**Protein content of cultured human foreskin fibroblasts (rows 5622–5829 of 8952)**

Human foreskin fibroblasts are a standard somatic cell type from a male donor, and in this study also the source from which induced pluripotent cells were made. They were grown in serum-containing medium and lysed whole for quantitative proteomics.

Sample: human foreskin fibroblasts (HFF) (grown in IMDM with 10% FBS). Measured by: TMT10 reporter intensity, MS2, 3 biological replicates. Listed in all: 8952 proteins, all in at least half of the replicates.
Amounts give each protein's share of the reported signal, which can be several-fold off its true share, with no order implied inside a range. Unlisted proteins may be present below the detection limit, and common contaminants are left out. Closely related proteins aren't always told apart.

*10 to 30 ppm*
(Lyso)-N-acylphosphatidylethanolamine lipase (ABHD4); Acyl-CoA-binding domain-containing protein 7 (ACBD7); Acyl-coenzyme A thioesterase 11 (ACOT11); Alpha-actinin-3 (ACTN3); AFG1-like ATPase (AFG1L); UDP-N-acetylglucosamine transferase subunit ALG13 (ALG13); Dolichyl pyrophosphate Man9GlcNAc2 alpha-1,3-glucosyltransferase (ALG6); Nuclear protein AMMECR1 (AMMECR1); AP-5 complex subunit zeta-1 (AP5Z1); ADP-ribosylation factor-related protein 1 (ARFRP1); Rho guanine nucleotide exchange factor 10-like protein (ARHGEF10L); Rho guanine nucleotide exchange factor 16 (ARHGEF16); Rho guanine nucleotide exchange factor 5 (ARHGEF5); ADP-ribosylation factor-like protein 4C (ARL4C); Armadillo-like helical domain-containing protein 3 (ARMH3); Arylsulfatase A (ARSA); Ubiquitin carboxyl-terminal hydrolase BAP1 (BAP1); B-cell CLL/lymphoma 9 protein (BCL9); Bridge-like lipid transfer protein family member 1 (BLTP1); Bridge-like lipid transfer protein family member 3A (BLTP3A); BLOC-1-related complex subunit 7 (BORCS7); Cullin-associated NEDD8-dissociated protein 2 (CAND2); Calpain-6 (CAPN6); E3 ubiquitin-protein ligase Hakai (CBLL1); Chromobox protein homolog 8 (CBX8); Thyroid transcription factor 1-associated protein 26 (CCDC59); Coiled-coil domain-containing protein 8 (CCDC8); Coiled-coil domain-containing protein 92 (CCDC92); Coiled-coil domain-containing protein 97 (CCDC97); Cyclin-L1 (CCNL1).
Cyclin-Y-like protein 1 (CCNYL1); Cadherin-3 (CDH3); Centromere protein H (CENPH); Cilia- and flagella-associated protein 36 (CFAP36); Mitochondrial intermembrane space import and assembly protein 40 (CHCHD4); Choline dehydrogenase, mitochondrial (CHDH); Bis(monoacylglycero)phosphate synthase CLN5 (CLN5); Consortin (CNST); Ubiquinone biosynthesis protein COQ9, mitochondrial (COQ9); Coronin-2B (CORO2B); Cysteine-rich PDZ-binding protein (CRIPT); Pre-mRNA-splicing factor CWC25 homolog (CWC25); Uncharacterized protein CXorf38 (CXorf38); Plasma membrane ascorbate-dependent reductase CYBRD1 (CYBRD1); Discoidin, CUB and LCCL domain-containing protein 1 (DCBLD1); Serine/threonine-protein kinase DCLK1 (DCLK1); D-glutamate cyclase, mitochondrial (DGLUCY); DmX-like protein 2 (DMXL2); DnaJ homolog subfamily C member 15 (DNAJC15); DnaJ homolog subfamily C member 17 (DNAJC17); Dynein axonemal light chain 1 (DNAL1); 2-(3-amino-3-carboxypropyl)histidine synthase subunit 2 (DPH2); Protein dpy-30 homolog (DPY30); E3 ubiquitin-protein ligase DZIP3 (DZIP3); 3-beta-hydroxysteroid-Delta(8),Delta(7)-isomerase (EBP); ELAV-like protein 2 (ELAVL2/ELAVL4); Ephrin type-B receptor 4 (EPHB4); ERI1 exoribonuclease 3 (ERI3); Fatty acid desaturase 3 (FADS3); Protein fem-1 homolog B (FEM1B).
Fasciculation and elongation protein zeta-2 (FEZ2); Follistatin (FST); GDP-fucose protein O-fucosyltransferase 4 (FUT11); Large ribosomal subunit protein mL64 (GADD45GIP1); N-acetylgalactosamine kinase (GALK2); Growth arrest-specific protein 6 (GAS6); Guided entry of tail-anchored proteins factor 1 (GET1); Glucose-induced degradation protein 4 homolog (GID4); Glycoprotein integral membrane protein 1 (GINM1); GON-4-like protein (GON4L); Golgi pH regulator B (GPR89B/GPR89A); G-protein coupled receptor-associated sorting protein 2 (GPRASP2); GrpE protein homolog 2, mitochondrial (GRPEL2); General transcription factor IIH subunit 1 (GTF2H1); General transcription factor 3C polypeptide 6 (GTF3C6); G2 and S phase-expressed protein 1 (GTSE1); Tumor protein D52 (H0YC42); Hyaluronan and proteoglycan link protein 3 (HAPLN3); Protein HEG homolog 1 (HEG1); Protein Hikeshi (HIKESHI); 3-keto-steroid reductase/17-beta-hydroxysteroid dehydrogenase 7 (HSD17B7); Heat shock 70 kDa protein 6 (HSPA6/HSPA7); Serine protease HTRA2, mitochondrial (HTRA2); Interferon gamma receptor 1 (IFNGR1); Interferon-related developmental regulator 2 (IFRD2); Insulin receptor substrate 2 (IRS2); Iron-sulfur cluster assembly 1 homolog, mitochondrial (ISCA1); Isochorismatase domain-containing protein 2 (ISOC2); Kelch repeat and BTB domain-containing protein 4 (KBTBD4); BTB/POZ domain-containing protein KCTD5 (KCTD5).
Lysine-specific histone demethylase 2 (KDM1B); Uncharacterized protein KIAA2013 (KIAA2013); Kelch-like protein 7 (KLHL7); Ragulator complex protein LAMTOR3 (LAMTOR3); Serine/threonine-protein kinase LATS1 (LATS1); Ligand dependent nuclear receptor corepressor like (LCORL); Leucine-rich repeat and calponin homology domain-containing protein 4 (LRCH4); Leucine-rich repeat-containing protein 1 (LRRC1); Mannan-binding lectin serine protease 1 (MASP1); Serine/threonine-protein kinase greatwall (MASTL); Myc-associated zinc finger protein (MAZ); Muscleblind-like protein 2 (MBNL2); Colorectal mutant cancer protein (MCC); Guanine nucleotide exchange factor DBS (MCF2L); Microspherule protein 1 (MCRS1); Chromatin modification-related protein MEAF6 (MEAF6); Mediator of RNA polymerase II transcription subunit 6 (MED6); Maternal embryonic leucine zipper kinase (MELK); Ribosome assembly protein METTL17, mitochondrial (METTL17); Methyltransferase-like 26 (METTL26); MICOS complex subunit MIC10 (MICOS10); Multimerin-1 (MMRN1); Large ribosomal subunit protein mL43 (MRPL43); Ribosome-recycling factor, mitochondrial (MRRF); Magnesium transporter MRS2 homolog, mitochondrial (MRS2); Mitochondrial amidoxime-reducing component 1 (MTARC1); Translation initiation factor IF-3, mitochondrial (MTIF3); Myotubularin-related protein 10 (MTMR10); Myopalladin (MYPN); Nuclear receptor coactivator 7 (NCOA7).
NADH dehydrogenase [ubiquinone] 1 alpha subcomplex subunit 6 (NDUFA6); NADH dehydrogenase [ubiquinone] 1 beta subcomplex subunit 8, mitochondrial (NDUFB8); NADH dehydrogenase [ubiquinone] flavoprotein 3, mitochondrial (NDUFV3); Nectin-3 (NECTIN3); Serine/threonine-protein kinase Nek6 (NEK6); NF-kappa-B inhibitor-interacting Ras-like protein 2 (NKIRAS2); Nuclear respiratory factor 1 (NRF1); Nurim (NRM); Acyl-coenzyme A diphosphatase NUDT19 (NUDT19); Occludin (OCLN); Oligosaccharyltransferase complex subunit OSTC (OSTC); Transmembrane prolyl 4-hydroxylase (P4HTM); Polyadenylate-binding protein-interacting protein 2 (PAIP2); Inactive serine protease PAMR1 (PAMR1); Protocadherin beta-2 (PCDHB2); Programmed cell death protein 2 (PDCD2); p53 and DNA damage-regulated protein 1 (PDRG1); Phosphatase and actin regulator 2 (PHACTR2); Phosphatidylinositol 4-kinase type 2-beta (PI4K2B); Phosphatidylinositol 4,5-bisphosphate 3-kinase catalytic subunit delta isoform (PIK3CD); PIN2/TERF1-interacting telomerase inhibitor 1 (PINX1); Type 1 phosphatidylinositol 4,5-bisphosphate 4-phosphatase (PIP4P1); Protection of telomeres protein 1 (POT1); Serine/threonine-protein phosphatase 2A 56 kDa regulatory subunit gamma isoform (PPP2R5C); Endothelial protein C receptor (PROCR); PH and SEC7 domain-containing protein 3 (PSD3); Receptor-type tyrosine-protein phosphatase eta (PTPRJ); Ras-related protein Rab-33A (RAB33A); Ras-related protein Rab-39A (RAB39A); Ras-related protein Rab-6B (RAB6B).
Cell cycle checkpoint protein RAD1 (RAD1); Cell cycle checkpoint protein RAD17 (RAD17); RAD51-associated protein 1 (RAD51AP1); Ran guanine nucleotide release factor (RANGRF); Retinol dehydrogenase 14 (RDH14); Proto-oncogene c-Rel (REL); Tyrosine-protein kinase transmembrane receptor ROR2 (ROR2); Ribosomal protein S6 kinase beta-1 (RPS6KB1); Pseudouridylate synthase RPUSD4, mitochondrial (RPUSD4); RUS family member 1 (RUSF1); Histone deacetylase complex subunit SAP30 (SAP30); Signal peptidase complex catalytic subunit SEC11C (SEC11C); Selenoprotein S (SELENOS); Small EDRK-rich factor 2 (SERF2); Signal-induced proliferation-associated protein 1 (SIPA1); Solute carrier family 12 member 9 (SLC12A9); Monocarboxylate transporter 8 (SLC16A2); Proton-coupled zinc antiporter SLC30A5 (SLC30A5); Solute carrier family 35 member E1 (SLC35E1); Cystine/glutamate transporter (SLC7A11); Schlafen family member 11 (SLFN11); Nonsense-mediated mRNA decay factor SMG7 (SMG7); Signal peptidase complex subunit 1 (SPCS1); Protein phosphatase Slingshot homolog 1 (SSH1); Serine/threonine-protein kinase 38-like (STK38L); SUN domain-containing ossification factor (SUCO); Surfeit locus protein 1 (SURF1); Pre-mRNA-splicing factor SYF2 (SYF2); Synaptopodin (SYNPO); Transcription initiation factor TFIID subunit 2 (TAF2).
Testis development-related protein (TDRP); Thrombospondin-4 (THBS4); Rho guanine nucleotide exchange factor TIAM1 (TIAM1); Transmembrane protein 132A (TMEM132A); Tumor necrosis factor alpha-induced protein 8 (TNFAIP8); TNFAIP3-interacting protein 1 (TNIP1); Mitochondrial import receptor subunit TOM5 homolog (TOMM5); Trafficking protein particle complex subunit 1 (TRAPPC1); E3 ubiquitin-protein ligase TRIM4 (TRIM4); E3 ubiquitin-protein ligase TRIM65 (TRIM65); Telomerase RNA component interacting RNase (TRIR); Tetratricopeptide repeat protein 39C (TTC39C); Gamma-tubulin complex component 5 (TUBGCP5); Ubiquitin-conjugating enzyme E2 A (UBE2A); NEDD8-conjugating enzyme UBE2F (UBE2F); Ubiquitin-conjugating enzyme E2 T (UBE2T); E3 ubiquitin-protein ligase E3D (UBE3D); Vesicle-associated membrane protein 7 (VAMP7); Valine--tRNA ligase, mitochondrial (VARS2); Vacuolar ATPase assembly protein VMA12 (VMA12); WASH complex subunit 2C (WASHC2C); WW domain-binding protein 4 (WBP4); Zinc finger and BTB domain-containing protein 24 (ZBTB24); Zinc finger CCHC-type and RNA-binding motif-containing protein 1 (ZCRB1); E3 ubiquitin-protein ligase ZFP91 (ZFP91); Zinc finger FYVE domain-containing protein 21 (ZFYVE21); Zinc finger protein 346 (ZNF346); Zinc finger protein 428 (ZNF428).